TG 18:1_31:0

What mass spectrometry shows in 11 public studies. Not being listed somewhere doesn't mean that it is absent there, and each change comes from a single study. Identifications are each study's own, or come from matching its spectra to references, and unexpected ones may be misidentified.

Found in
blood plasma (Homo sapiens)	3 studies
blood serum (Bos taurus)	1 study
blood serum (Homo sapiens)	1 study
umbilical cord blood plasma (Homo sapiens)	1 study
MCF-7 cells (Homo sapiens)	1 study
T-47D cells (Homo sapiens)	1 study
A549 cells (Homo sapiens)	1 study
bone marrow-derived macrophages (Mus musculus)	1 study
blood plasma (Mus musculus)	1 study
liver (Mus musculus)	1 study

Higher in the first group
long-chain triglyceride ketogenic diet vs control diet, in plasma of mice bearing A375 human melanoma xenografts: 3.1-fold (n=11)
LCT-MCT ketogenic diet vs control diet, in plasma of mice bearing A375 human melanoma xenografts: 2.6-fold (n=10)
long-chain triglyceride ketogenic diet vs control diet, in plasma of mice bearing WM3000 human melanoma xenografts: 4.6-fold (n=12)
LCT-MCT ketogenic diet vs control diet, in plasma of mice bearing WM3000 human melanoma xenografts: 4.2-fold (n=12); this study has 2 more such comparisons
acetylated LDL preload vs untreated, in bone marrow-derived macrophages from male C57BL/6J mice: 9.5-fold (n=4)
TLR2 ligand (48 h) vs untreated, in bone marrow-derived macrophages from male C57BL/6J mice: 5.3-fold (n=4)
TLR3 ligand (48 h) vs untreated, in bone marrow-derived macrophages from male C57BL/6J mice: 26-fold (n=4)
TLR4 ligand (48 h) vs untreated, in bone marrow-derived macrophages from male C57BL/6J mice: 60-fold (n=4); this study has 7 more such comparisons
TLR2 ligand (24 h) vs untreated, in bone marrow-derived macrophages differentiated in culture from C57BL/6J mice: 1.7-fold (n=4)
TLR3 ligand (24 h) vs untreated, in bone marrow-derived macrophages differentiated in culture from C57BL/6J mice: 1.9-fold (n=4)
TLR4 ligand (24 h) vs untreated, in bone marrow-derived macrophages differentiated in culture from C57BL/6J mice: 1.9-fold (n=4)
TLR7 ligand (24 h) vs untreated, in bone marrow-derived macrophages differentiated in culture from C57BL/6J mice: 1.6-fold (n=4); this study has 6 more such comparisons
TLR2 ligand (48 h) vs untreated, wild type, in bone marrow-derived macrophages from C57BL/6J mice: 16-fold (n=4)
TLR3 ligand (48 h) vs untreated, wild type, in bone marrow-derived macrophages from C57BL/6J mice: 14-fold (n=3)
TLR4 ligand (48 h) vs untreated, wild type, in bone marrow-derived macrophages from C57BL/6J mice: 42-fold (n=4)
TLR2 ligand (48 h) vs untreated, TRIF knockout, in bone marrow-derived macrophages from C57BL/6J mice: 12-fold (n=4); this study has 2 more such comparisons
TLR2 ligand (48 h) vs untreated, in bone marrow-derived macrophages from C57BL/6J mice: 14-fold (n=4)
TLR3 ligand (48 h) vs untreated, in bone marrow-derived macrophages from C57BL/6J mice: 33-fold (n=4)
TLR4 ligand (48 h) vs untreated, in bone marrow-derived macrophages from C57BL/6J mice: 50-fold (n=4)
TLR7 ligand (48 h) vs untreated, in bone marrow-derived macrophages from C57BL/6J mice: 93-fold (n=4); this study has 2 more such comparisons
interferon-beta vs untreated, in bone marrow-derived macrophages from C57BL/6J mice, wild-type: 3-fold (n=4)
interferon-gamma vs untreated, in bone marrow-derived macrophages from C57BL/6J mice, wild-type: 4.2-fold (n=4)
TLR3 ligand vs untreated, in bone marrow-derived macrophages from C57BL/6J mice, wild-type: 10-fold (n=4)
TLR4 ligand vs untreated, in bone marrow-derived macrophages from C57BL/6J mice, wild-type: 32-fold (n=4); this study has 4 more such comparisons
giredestrant (1 nM, 7 days) vs DMSO, in human MCF-7 breast cancer cells: 1.6-fold (n=4)
giredestrant plus palbociclib (7 days) vs DMSO, in human MCF-7 breast cancer cells: 2.6-fold (n=4)

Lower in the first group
doxycycline vs no doxycycline, luciferase construct, in human A549 lung cancer cells with doxycycline-inducible NRF2 shRNA and rescue construct: 1.5-fold (n=4)
giredestrant plus palbociclib (7 days) vs DMSO, in human T-47D breast cancer cells: 1.7-fold (n=4)